## 3'-O-Methylcytidine

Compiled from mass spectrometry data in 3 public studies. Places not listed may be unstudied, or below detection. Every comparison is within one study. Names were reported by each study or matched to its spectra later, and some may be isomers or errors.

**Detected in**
* jejunum lumen (Homo sapiens)	1 study
* urine (Homo sapiens)	1 study
* small intestine lumen (microbial community with Homo sapiens)	1 study
* stool (microbial community with Homo sapiens)	1 study